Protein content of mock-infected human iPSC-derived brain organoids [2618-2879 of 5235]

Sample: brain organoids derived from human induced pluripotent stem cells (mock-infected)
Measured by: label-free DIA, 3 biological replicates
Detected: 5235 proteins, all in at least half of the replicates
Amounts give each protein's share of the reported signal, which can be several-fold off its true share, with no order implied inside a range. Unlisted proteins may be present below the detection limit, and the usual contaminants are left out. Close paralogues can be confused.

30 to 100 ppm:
gene	name
ARHGEF2	Rho guanine nucleotide exchange factor 2
CALD1	Caldesmon
CUL7	Cullin-7
HOMER3	Homer protein homolog 3
KBTBD6	Kelch repeat and BTB domain-containing protein 6
PRKACB	cAMP-dependent protein kinase catalytic subunit beta
RAB13	Ras-related protein Rab-13

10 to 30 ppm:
gene	description
AAGAB	Alpha- and gamma-adaptin-binding protein p34
ACADSB	Short/branched chain specific acyl-CoA dehydrogenase, mitochondrial
ACAP2	Arf-GAP with coiled-coil, ANK repeat and PH domain-containing protein 2
ACOT1	Acyl-coenzyme A thioesterase 1
ACSF2	Medium-chain acyl-CoA ligase ACSF2, mitochondrial
ADISSP	Adipose-secreted signaling protein
AFAP1	Actin filament-associated protein 1
AGPS	Alkyldihydroxyacetonephosphate synthase, peroxisomal
AKR1C2	Aldo-keto reductase family 1 member C2
ALDH1B1	Aldehyde dehydrogenase X, mitochondrial
ALG11	GDP-Man:Man(3)GlcNAc(2)-PP-Dol alpha-1,2-mannosyltransferase
AMPH	Amphiphysin
AMZ2	Archaemetzincin-2
ANKS1A	Ankyrin repeat and SAM domain-containing protein 1A
ANKZF1	tRNA endonuclease ANKZF1
AP1S1	AP-1 complex subunit sigma-1A
ARFGAP3	ADP-ribosylation factor GTPase-activating protein 3
ARHGEF7	Rho guanine nucleotide exchange factor 7
ARID1B	AT-rich interactive domain-containing protein 1B
ARMC1	Armadillo repeat-containing protein 1
ASNS	Asparagine synthetase [glutamine-hydrolyzing]
ATP1B2	Sodium/potassium-transporting ATPase subunit beta-2
AUP1	Lipid droplet-regulating VLDL assembly factor AUP1
B3GAT3	Galactosylgalactosylxylosylprotein 3-beta-glucuronosyltransferase 3
B4GAT1	Beta-1,4-glucuronyltransferase 1
BANF1	Barrier-to-autointegration factor
BBS2	BBSome complex member BBS2
BCR	Breakpoint cluster region protein
BID	BH3-interacting domain death agonist
BIN1	Myc box-dependent-interacting protein 1
BIN3	Bridging integrator 3
CAMK1D	Calcium/calmodulin-dependent protein kinase type 1D
CAMSAP2	Calmodulin-regulated spectrin-associated protein 2
CAST	Calpastatin
CCDC25	Coiled-coil domain-containing protein 25
CCDC93	Coiled-coil domain-containing protein 93
CDK2	Cyclin-dependent kinase 2
CDKN2AIP	CDKN2A-interacting protein
CENPVL1/CENPVL3/CENPVL2	Centromere protein V-like protein 1
CEP78	Centrosomal protein of 78 kDa
CGGBP1	CGG triplet repeat-binding protein 1
CLINT1	Clathrin interactor 1
CNOT9	CCR4-NOT transcription complex subunit 9
COG3	Conserved oligomeric Golgi complex subunit 3
COG7	Conserved oligomeric Golgi complex subunit 7
COL18A1	Collagen alpha-1(XVIII) chain
CPVL	Probable serine carboxypeptidase CPVL
CRACD	Capping protein-inhibiting regulator of actin dynamics
CTSA	Lysosomal protective protein
CUX1	Homeobox protein cut-like 1
CYFIP1	Cytoplasmic FMR1-interacting protein 1
CYP51A1	Lanosterol 14-alpha demethylase
DCAF13	DDB1- and CUL4-associated factor 13
DCK	Deoxycytidine kinase
DCUN1D1	DCN1-like protein 1
DFFA	DNA fragmentation factor subunit alpha
DHX36	ATP-dependent DNA/RNA helicase DHX36
DIP2B	Disco-interacting protein 2 homolog B
DNAJB2	DnaJ homolog subfamily B member 2
DNAJC10	DnaJ homolog subfamily C member 10
DNAJC11	DnaJ homolog subfamily C member 11
DNMT3A	DNA (cytosine-5)-methyltransferase 3A
DTX3	Probable E3 ubiquitin-protein ligase DTX3
ECEL1	Endothelin-converting enzyme-like 1
ECHDC1	Ethylmalonyl-CoA decarboxylase
EGLN1	Egl nine homolog 1
EHMT1	Histone-lysine N-methyltransferase EHMT1
EI24	Etoposide-induced protein 2.4 homolog
EIF2B3	Translation initiation factor eIF2B subunit gamma
ELAC2	Zinc phosphodiesterase ELAC protein 2
ENDOD1	Endonuclease domain-containing 1 protein
EPS15L1	Epidermal growth factor receptor substrate 15-like 1
ERLIN1	Erlin-1
ESYT1	Extended synaptotagmin-1
ETFDH	Electron transfer flavoprotein-ubiquinone oxidoreductase, mitochondrial
EXOC8	Exocyst complex component 8
EXOSC6	Exosome complex component MTR3
FAT3	Protocadherin Fat 3
FLYWCH2	FLYWCH family member 2
FXR2	RNA-binding protein FXR2
GATD1	Glutamine amidotransferase-like class 1 domain-containing protein 1
GCSH	Glycine cleavage system H protein, mitochondrial
GLDC	Glycine dehydrogenase (decarboxylating), mitochondrial
GOLGA3	Golgin subfamily A member 3
GOLGB1	Golgin subfamily B member 1
GOLM1	Golgi membrane protein 1
GPR89A/GPR89B	Golgi pH regulator A
GPRIN1	G protein-regulated inducer of neurite outgrowth 1
GSPT2	Eukaryotic peptide chain release factor GTP-binding subunit ERF3B
GTPBP4	GTP-binding protein 4
H6PD	GDH/6PGL endoplasmic bifunctional protein
HBS1L	HBS1-like protein
HIKESHI	Protein Hikeshi
HMGN1	Non-histone chromosomal protein HMG-14
HPF1	Histone PARylation factor 1
IDE	Insulin-degrading enzyme
IFT70A	Intraflagellar transport protein 70A
INPPL1	Phosphatidylinositol 3,4,5-trisphosphate 5-phosphatase 2
INTS1	Integrator complex subunit 1
ITSN1	Intersectin-1
KIF13A	Kinesin-like protein KIF13A
KIF21B	Kinesin-like protein KIF21B
LARP7	La-related protein 7
LDAH	Lipid droplet-associated hydrolase
LHPP	Phospholysine phosphohistidine inorganic pyrophosphate phosphatase
LIMD2	LIM domain-containing protein 2
LIMS1	LIM and senescent cell antigen-like-containing domain protein 1
LMNA	Prelamin-A/C
LRWD1	Leucine-rich repeat and WD repeat-containing protein 1
LSG1	Large subunit GTPase 1 homolog
MBD3	Methyl-CpG-binding domain protein 3
MCAM	Cell surface glycoprotein MUC18
MDK	Midkine
MED20	Mediator of RNA polymerase II transcription subunit 20
METTL3	N(6)-adenosine-methyltransferase catalytic subunit METTL3
MRE11	Double-strand break repair protein MRE11
MRPL15	Large ribosomal subunit protein uL15m
MRPL39	Large ribosomal subunit protein mL39
MRPL48	Large ribosomal subunit protein mL48
MTCH1	Mitochondrial carrier homolog 1
MVK	Mevalonate kinase
NAT14	Probable N-acetyltransferase 14
NCALD	Neurocalcin-delta
NECTIN2	Nectin-2
NEK9	Serine/threonine-protein kinase Nek9
NFYC	Nuclear transcription factor Y subunit gamma
NGLY1	Peptide-N(4)-(N-acetyl-beta-glucosaminyl)asparagine amidase
NID2	Nidogen-2
NIPBL	Nipped-B-like protein
NIPSNAP3A	Protein NipSnap homolog 3A
NLGN1	Neuroligin-1
NOL6	Nucleolar protein 6
NOL9	Polynucleotide 5'-hydroxyl-kinase NOL9
NRCAM	Neuronal cell adhesion molecule
NT5C	5'(3')-deoxyribonucleotidase, cytosolic type
NUBP1	Cytosolic Fe-S cluster assembly factor NUBP1
NUDT2	Bis(5'-nucleosyl)-tetraphosphatase [asymmetrical]
NUP205	Nuclear pore complex protein Nup205
NUP43	Nucleoporin Nup43
NUP88	Nuclear pore complex protein Nup88
P3H1	Prolyl 3-hydroxylase 1
PARD6B	Partitioning defective 6 homolog beta
PASK	PAS domain-containing serine/threonine-protein kinase
PBLD	Phenazine biosynthesis-like domain-containing protein
PC	Pyruvate carboxylase, mitochondrial
PDHX	Pyruvate dehydrogenase protein X component, mitochondrial
PDPR	Pyruvate dehydrogenase phosphatase regulatory subunit, mitochondrial
PDXDC1	Pyridoxal-dependent decarboxylase domain-containing protein 1
PEG10	Retrotransposon-derived protein PEG10
PHF14	PHD finger protein 14
PHF23	PHD finger protein 23
PHKB	Phosphorylase b kinase regulatory subunit beta
PHYHIPL	Phytanoyl-CoA hydroxylase-interacting protein-like
PIGS	GPI-anchor transamidase component PIGS
PLCH1	1-phosphatidylinositol 4,5-bisphosphate phosphodiesterase eta-1
PLPPR3	Phospholipid phosphatase-related protein type 3
PLTP	Phospholipid transfer protein
PLXDC2	Plexin domain-containing protein 2
PML	Protein PML
PNP	Purine nucleoside phosphorylase
POGLUT1	Protein O-glucosyltransferase 1
POGLUT2	Protein O-glucosyltransferase 2
PPIG	Peptidyl-prolyl cis-trans isomerase G
PPP1R21	Protein phosphatase 1 regulatory subunit 21
PREPL	Prolyl endopeptidase-like
PRKCI	Protein kinase C iota type
PRNP	Major prion protein
PRP4K	Serine/threonine-protein kinase PRP4 homolog
PRRC2A	Protein PRRC2A
PSMG1	Proteasome assembly chaperone 1
PTDSS2	Phosphatidylserine synthase 2
PTPRS	Receptor-type tyrosine-protein phosphatase S
PWP1	Periodic tryptophan protein 1 homolog
PYGM	Glycogen phosphorylase, muscle form
RAB22A	Ras-related protein Rab-22A
RAB2B	Ras-related protein Rab-2B
RAB39B	Ras-related protein Rab-39B
RAB3B	Ras-related protein Rab-3B
RAB3C	Ras-related protein Rab-3C
RAB3GAP2	Rab3 GTPase-activating protein non-catalytic subunit
RABL3	Rab-like protein 3
RABL6	Rab-like protein 6
RAD23A	UV excision repair protein RAD23 homolog A
RBSN	Rabenosyn-5
REPS1	RalBP1-associated Eps domain-containing protein 1
RFC1	Replication factor C subunit 1
RHBDD2	Rhomboid domain-containing protein 2
RIPOR1	Rho family-interacting cell polarization regulator 1
RRS1	Ribosome biogenesis regulatory protein homolog
RUSF1	RUS family member 1
SACM1L	Phosphatidylinositol-3-phosphatase SAC1
SDR39U1	Epimerase family protein SDR39U1
SEC24A	Protein transport protein Sec24A
SEL1L	Protein sel-1 homolog 1
SEPTIN6	Septin-6
SERPINF1	Pigment epithelium-derived factor
SESTD1	SEC14 domain and spectrin repeat-containing protein 1
SLC16A1	Monocarboxylate transporter 1
SLC7A5	Large neutral amino acids transporter small subunit 1
SLC7A6	Y+L amino acid transporter 2
SLTM	SAFB-like transcription modulator
SMN1	Survival motor neuron protein
SMYD3	Histone-lysine N-methyltransferase SMYD3
SNRNP27	U4/U6.U5 small nuclear ribonucleoprotein 27 kDa protein
SNRPC	U1 small nuclear ribonucleoprotein C
SNX27	Sorting nexin-27
SPAG7	Sperm-associated antigen 7
SPATS2L	SPATS2-like protein
SRP19	Signal recognition particle 19 kDa protein
SRPRB	Signal recognition particle receptor subunit beta
STAG1	Cohesin subunit SA-1
STAG2	Cohesin subunit SA-2
STRN3	Striatin-3
SUPT5H	Transcription elongation factor SPT5
SV2A	Synaptic vesicle glycoprotein 2A
SWAP70	Switch-associated protein 70
SYNJ1	Synaptojanin-1
TBC1D10B	TBC1 domain family member 10B
TBC1D9B	TBC1 domain family member 9B
TBCC	Tubulin-specific chaperone C
TDRD3	Tudor domain-containing protein 3
THOC2	THO complex subunit 2
TKFC	Triokinase/FMN cyclase
TLN2	Talin-2
TMEM132A	Transmembrane protein 132A
TMEM14C	Transmembrane protein 14C
TMEM160	Transmembrane protein 160
TMEM231	Transmembrane protein 231
TMLHE	Trimethyllysine dioxygenase, mitochondrial
TNKS1BP1	182 kDa tankyrase-1-binding protein
TOP2A	DNA topoisomerase 2-alpha
TOR1AIP1	Torsin-1A-interacting protein 1
TOX4	TOX high mobility group box family member 4
TPM3	Tropomyosin alpha-3 chain
TRAPPC12	Trafficking protein particle complex subunit 12
TRIOBP	TRIO and F-actin-binding protein
TSPO	Translocator protein
TTC1	Tetratricopeptide repeat protein 1
TTYH1	Protein tweety homolog 1
UBE2G1	Ubiquitin-conjugating enzyme E2 G1
UBE2S	Ubiquitin-conjugating enzyme E2 S
UBE3A	Ubiquitin-protein ligase E3A
UTRN	Utrophin
VPS33B	Vacuolar protein sorting-associated protein 33B
VPS4B	Vacuolar protein sorting-associated protein 4B
WDR12	Ribosome biogenesis protein WDR12
WDR43	WD repeat-containing protein 43
WIZ	Protein Wiz
WNK1	Serine/threonine-protein kinase WNK1
WNT2B	Protein Wnt-2b
WTAP	Pre-mRNA-splicing regulator WTAP
XPO4	Exportin-4
ZCCHC8	Zinc finger CCHC domain-containing protein 8
ZNF579	Zinc finger protein 579
ZW10	Centromere/kinetochore protein zw10 homolog